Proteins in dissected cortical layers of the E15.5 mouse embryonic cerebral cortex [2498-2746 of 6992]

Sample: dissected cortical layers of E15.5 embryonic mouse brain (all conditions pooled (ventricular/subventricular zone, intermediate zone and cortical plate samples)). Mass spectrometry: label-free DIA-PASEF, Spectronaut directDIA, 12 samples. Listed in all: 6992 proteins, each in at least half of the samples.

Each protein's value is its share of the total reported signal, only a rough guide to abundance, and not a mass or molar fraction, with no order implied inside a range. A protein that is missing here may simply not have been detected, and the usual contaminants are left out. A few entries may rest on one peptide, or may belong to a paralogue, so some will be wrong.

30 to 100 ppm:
* Aamdc – Mth938 domain-containing protein
* Abhd10 – Palmitoyl-protein thioesterase ABHD10, mitochondrial
* Abhd12 – Lysophosphatidylserine lipase ABHD12
* Acsf2 – Medium-chain acyl-CoA ligase ACSF2, mitochondrial
* Acss2 – Acetyl-coenzyme A synthetase, cytoplasmic
* Acy1 – N-acyl-L-amino-acid amidohydrolase
* Adgrg1 – Adhesion G-protein coupled receptor G1
* Afg3l2 – Mitochondrial inner membrane m-AAA protease component AFG3L2
* Alb – Albumin
* Anapc5 – Anaphase-promoting complex subunit 5
* Ankhd1 – Ankyrin repeat and KH domain-containing 1
* Ano8 – Anoctamin
* Apmap – Adipocyte plasma membrane-associated protein
* Arhgap5 – Rho GTPase-activating protein 5
* Arl15 – ADP-ribosylation factor-like protein 15
* Arrb1 – Beta-arrestin-1
* Arxes1/Arxes2 – Adipocyte-related X-chromosome expressed sequence 1
* Astn1 – Astrotactin-1
* Bacc1 – BPTF-associated chromatin complex component 1
* Bag5 – BAG family molecular chaperone regulator 5
* Bcas2 – Pre-mRNA-splicing factor SPF27
* Bcl11b – B-cell lymphoma/leukemia 11B
* Bcl2l1 – Bcl-2-like protein 1
* Bnip1 – Vesicle transport protein SEC20
* Bod1 – Biorientation of chromosomes in cell division protein 1
* Bpnt1 – 3'(2'),5'-bisphosphate nucleotidase 1
* Camlg – Guided entry of tail-anchored proteins factor CAMLG
* Cbl – E3 ubiquitin-protein ligase CBL
* Cbr3 – Carbonyl reductase [NADPH] 3
* Ccdc25 – Coiled-coil domain-containing protein 25
* Cdc123 – Translation initiation factor eIF2 assembly protein
* Cdc42bpb – Serine/threonine-protein kinase MRCK beta
* Celf3 – CUGBP Elav-like family member 3
* Chmp1b1 – Charged multivesicular body protein 1B1
* Chmp1b2 – Charged multivesicular body protein 1B2
* Chmp3 – Charged multivesicular body protein 3
* Clip1 – CAP-Gly domain-containing linker protein 1
* Cltb – Clathrin light chain B
* Cmtr1 – Cap-specific mRNA (nucleoside-2'-O-)-methyltransferase 1
* Commd2 – COMM domain-containing protein 2
* Coro2b – Coronin-2B
* Cpd – Carboxypeptidase D
* Crabp1 – Cellular retinoic acid-binding protein 1
* Creld1 – Protein disulfide isomerase Creld1
* Csnk1a1 – Casein kinase I isoform alpha
* Cstf2t – Cleavage stimulation factor subunit 2 tau variant
* Ctdp1 – RNA polymerase II subunit A C-terminal domain phosphatase
* Ctsa – Lysosomal protective protein
* Ctsz – Cathepsin Z
* Cuedc2 – CUE domain-containing protein 2
* Cuta – Protein CutA
* Cyb5b – Cytochrome b5 type B
* Dag1 – Dystroglycan 1
* Dap3 – Small ribosomal subunit protein mS29
* Dda1 – DET1- and DDB1-associated protein 1
* Ddi2 – Protein DDI1 homolog 2
* Derpc – Decreased expression in renal and prostate cancer protein
* Dhx36 – ATP-dependent DNA/RNA helicase DHX36
* Dlg1 – Disks large homolog 1
* Dlg2 – Disks large homolog 2
* Dmap1 – DNA methyltransferase 1-associated protein 1
* Dnajc19 – Mitochondrial import inner membrane translocase subunit TIM14
* Dock4 – Dedicator of cytokinesis protein 4
* Dtymk – Thymidylate kinase
* Ecsit – Evolutionarily conserved signaling intermediate in Toll pathway, mitochondrial
* Eef1a2 – Elongation factor 1-alpha 2
* Eef1akmt2 – EEF1A lysine methyltransferase 2
* Ei24 – Etoposide-induced protein 2.4
* Eif2b2 – Translation initiation factor eIF2B subunit beta
* Eipr1 – EARP and GARP complex-interacting protein 1
* Elavl3 – ELAV-like protein 3
* Emc10 – ER membrane protein complex subunit 10
* Emc2 – ER membrane protein complex subunit 2
* Ensa – Alpha-endosulfine
* Ephb1 – Ephrin type-B receptor 1
* Exosc6 – Exosome complex component MTR3
* Fam168a – Protein FAM168A
* Fbxo22 – F-box only protein 22
* Foxg1 – Forkhead box protein G1
* Frg1 – Protein FRG1
* Gclm – Glutamate--cysteine ligase regulatory subunit
* Gfpt1 – Glutamine--fructose-6-phosphate aminotransferase [isomerizing] 1
* Gga3 – ADP-ribosylation factor-binding protein GGA3
* Gipc1 – PDZ domain-containing protein GIPC1
* Gm2a – Ganglioside GM2 activator
* Gosr2 – Golgi SNAP receptor complex member 2
* Gps2 – G protein pathway suppressor 2
* Gripap1 – GRIP1-associated protein 1
* Gtf2e1 – General transcription factor IIE subunit 1
* Gtf2e2 – General transcription factor IIE subunit 2
* Hdac1 – Histone deacetylase 1
* Heatr1 – HEAT repeat-containing protein 1
* Hibch – 3-hydroxyisobutyryl-CoA hydrolase, mitochondrial
* Hmbs – Porphobilinogen deaminase
* Hpf1 – Histone PARylation factor 1
* Hras – GTPase HRas
* Hspa2 – Heat shock-related 70 kDa protein 2
* Hspbp1 – Hsp70-binding protein 1
* Ift22 – Intraflagellar transport protein 22 homolog
* Ints3 – Integrator complex subunit 3
* Isca2 – Iron-sulfur cluster assembly 2 homolog, mitochondrial
* Ivns1abp – Influenza virus NS1A-binding protein homolog
* Jakmip2 – Janus kinase and microtubule-interacting protein 2
* Kifbp – KIF-binding protein
* Lage3 – EKC/KEOPS complex subunit Lage3
* Larp7 – La-related protein 7
* Lgalsl – Galectin-related protein
* Lig3 – DNA ligase
* Lman1 – Protein ERGIC-53
* Lonp2 – Lon protease homolog 2, peroxisomal
* Lypla1 – Acyl-protein thioesterase 1
* Map2k1 – Dual specificity mitogen-activated protein kinase kinase 1
* Map2k7 – Dual specificity mitogen-activated protein kinase kinase 7
* Mapk10 – Mitogen-activated protein kinase
* Me2 – NAD-dependent malic enzyme, mitochondrial
* Mest – Mesoderm-specific transcript protein
* Mex3a – Mex3 RNA-binding family member A
* Mia2 – Melanoma inhibitory activity protein 2
* Mms19 – MMS19 nucleotide excision repair protein homolog
* Mocs2 – Molybdopterin synthase sulfur carrier subunit
* Mrpl15 – Large ribosomal subunit protein uL15m
* Mrpl19 – Large ribosomal subunit protein bL19m
* Mrpl50 – Large ribosomal subunit protein mL50
* Mrpl58 – Large ribosomal subunit protein mL62
* Mrps16 – Small ribosomal subunit protein bS16m
* Mrps2 – Small ribosomal subunit protein uS2m
* Mrps23 – Small ribosomal subunit protein mS23
* Mrps30 – Large ribosomal subunit protein mL65
* Mrps34 – Small ribosomal subunit protein mS34
* Mrrf – Ribosome-recycling factor, mitochondrial
* Nelfb – Negative elongation factor B
* Nemp1 – Nuclear envelope integral membrane protein 1
* Nf1 – Neurofibromin
* Nfs1 – Cysteine desulfurase
* Nherf1 – Na(+)/H(+) exchange regulatory cofactor NHE-RF1
* Nhlrc2 – NHL repeat-containing protein 2
* Nktr – NK-tumor recognition protein
* Nob1 – RNA-binding protein NOB1
* Npc2 – NPC intracellular cholesterol transporter 2
* Npm3 – Nucleoplasmin-3
* Nrm – Nurim
* Nsg2 – Neuronal vesicle trafficking-associated protein 2
* Nt5dc3 – 5'-nucleotidase domain-containing protein 3
* Nudcd3 – NudC domain-containing protein 3
* Nudt4 – Diphosphoinositol polyphosphate phosphohydrolase 2
* Nup155 – Nuclear pore complex protein Nup155
* Nup50 – Nuclear pore complex protein Nup50
* Opa3 – Optic atrophy 3 protein homolog
* Osbpl9 – Oxysterol-binding protein-related protein 9
* Oxa1l – Mitochondrial inner membrane protein OXA1L
* Pag1 – Phosphoprotein associated with glycosphingolipid-enriched microdomains 1
* Pak1ip1 – p21-activated protein kinase-interacting protein 1
* Panx1 – Pannexin-1
* Paxbp1 – PAX3- and PAX7-binding protein 1
* Pcbp4 – Poly(rC)-binding protein 4
* Pcdhgc3 – Protocadherin gamma C3
* Pdcl – Phosducin-like protein
* Pde12 – 2',5'-phosphodiesterase 12
* Phax – Phosphorylated adapter RNA export protein
* Phf20l1 – PHD finger protein 20-like protein 1
* Pi4ka – Phosphatidylinositol 4-kinase alpha
* Pitpnb – Phosphatidylinositol transfer protein beta isoform
* Plekhf1 – Pleckstrin homology domain-containing family F member 1
* Plxnb1 – Plexin-B1
* Pmm1 – Phosphomannomutase 1
* Pofut2 – GDP-fucose protein O-fucosyltransferase 2
* Poglut1 – Protein O-glucosyltransferase 1
* Polr2g – DNA-directed RNA polymerase II subunit RPB7
* Polr2l – DNA-directed RNA polymerases I, II, and III subunit RPABC5
* Ppfia3 – Liprin-alpha-3
* Ppig – Peptidyl-prolyl cis-trans isomerase G
* Ppp1r12c – Protein phosphatase 1 regulatory subunit 12C
* Ppp4r1 – Serine/threonine-protein phosphatase 4 regulatory subunit 1
* Ppp4r2 – Serine/threonine-protein phosphatase 4 regulatory subunit 2
* Ppt1 – Palmitoyl-protein thioesterase 1
* Prim2 – DNA primase large subunit
* Prkaca – cAMP-dependent protein kinase catalytic subunit alpha
* Prmt3 – Protein arginine N-methyltransferase 3
* Prp4k – Serine/threonine-protein kinase PRP4 homolog
* Prrc2b – Protein PRRC2B
* Psme4 – Proteasome activator complex subunit 4
* Psmf1 – Proteasome inhibitor PI31 subunit
* Ptcd3 – Small ribosomal subunit protein mS39
* Ptgfrn – Prostaglandin F2 receptor negative regulator
* Ptp4a2 – Protein tyrosine phosphatase type IVA 2
* Ptpn23 – Tyrosine-protein phosphatase non-receptor type 23
* Ptpra – Receptor-type tyrosine-protein phosphatase alpha
* Rab21 – Ras-related protein Rab-21
* Rabep1 – Rab GTPase-binding effector protein 1
* Rabgap1 – Rab GTPase-activating protein 1
* Rbm22 – Pre-mRNA-splicing factor RBM22
* Rbm6 – RNA-binding motif protein 6
* Rcn3 – Reticulocalbin-3
* Reep2 – Receptor expression-enhancing protein 2
* Rheb – GTP-binding protein Rheb
* Rock2 – Rho-associated protein kinase 2
* Rp2 – Protein XRP2
* Rprd2 – Regulation of nuclear pre-mRNA domain-containing protein 2
* Rptor – Regulatory-associated protein of mTOR
* Rragc – Ras-related GTP-binding protein C
* Rrm2 – Ribonucleoside-diphosphate reductase subunit M2
* Sbno1 – Protein strawberry notch homolog 1
* Scpep1 – Retinoid-inducible serine carboxypeptidase
* Scyl2 – SCY1-like protein 2
* Sgtb – Small glutamine-rich tetratricopeptide repeat-containing protein beta
* Sh3pxd2a – SH3 and PX domain-containing protein 2A
* Slain2 – SLAIN motif-containing protein 2
* Slc27a4 – Long-chain fatty acid transport protein 4
* Slc39a10 – Zinc transporter ZIP10
* Slc7a6 – Y+L amino acid transporter 2
* Slc8a2 – Sodium/calcium exchanger 2
* Smarcad1 – SWI/SNF-related matrix-associated actin-dependent regulator of chromatin subfamily A containing DEAD/H box 1
* Smg1 – Serine/threonine-protein kinase SMG1
* Snrpc – U1 small nuclear ribonucleoprotein C
* Son – Protein SON
* Spag9 – C-Jun-amino-terminal kinase-interacting protein 4
* Srcin1 – SRC kinase-signaling inhibitor 1
* Srpra – Signal recognition particle receptor subunit alpha
* Ssr2 – Translocon-associated protein subunit beta
* Supt6h – Transcription elongation factor SPT6
* Sv2a – Synaptic vesicle glycoprotein 2A
* Syt1 – Synaptotagmin-1
* Tcf4 – Transcription factor 4
* Tdg – G/T mismatch-specific thymine DNA glycosylase
* Thumpd3 – tRNA (guanine(6)-N(2))-methyltransferase THUMP3
* Timm22 – Mitochondrial import inner membrane translocase subunit Tim22
* Timm23 – Mitochondrial import inner membrane translocase subunit Tim23
* Tkfc – Triokinase/FMN cyclase
* Tmod3 – Tropomodulin-3
* Tnc – Tenascin
* Trappc4 – Trafficking protein particle complex subunit 4
* Trappc5 – Trafficking protein particle complex subunit 5
* Trim32 – E3 ubiquitin-protein ligase TRIM32
* Trim67 – Tripartite motif-containing protein 67
* Trio – Triple functional domain protein
* Trip13 – Pachytene checkpoint protein 2 homolog
* Trmt2a – tRNA (uracil-5-)-methyltransferase homolog A
* Tsc22d3 – TSC22 domain family protein 3
* Ttc5 – Tetratricopeptide repeat protein 5
* Tubal3 – Tubulin alpha chain-like 3
* Txlna – Alpha-taxilin
* Vamp2 – Vesicle-associated membrane protein 2
* Vamp7 – Vesicle-associated membrane protein 7
* Vcpip1 – Deubiquitinating protein VCPIP1
* Wnk1 – Serine/threonine-protein kinase WNK1
* Wnk2 – Non-specific serine/threonine protein kinase
* Zcchc8 – Zinc finger CCHC domain-containing protein 8
* Znf326 – DBIRD complex subunit ZNF326
* Znf512 – Zinc finger protein 512